== Os02g0502500 – Os02g0502500 protein, Oryza sativa [Q6K6D3] ==

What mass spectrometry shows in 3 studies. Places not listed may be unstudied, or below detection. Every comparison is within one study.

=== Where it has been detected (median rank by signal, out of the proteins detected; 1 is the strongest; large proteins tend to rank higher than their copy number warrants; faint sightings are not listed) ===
- shoot (Oryza sativa with Rhizoctonia solani); no. 2800 of 4300 (1 study)
- shoot; no. 2900 of 4300 (1 study)
- seed; no. 3700 of 6000 (1 study)
- leaf; no. 4000 of 7000 (2 studies, 3400 to 4500)

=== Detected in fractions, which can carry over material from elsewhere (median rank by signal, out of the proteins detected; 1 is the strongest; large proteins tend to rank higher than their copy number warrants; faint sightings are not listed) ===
- shoot, extracellular vesicles; no. 1200 of 3900 (1 study)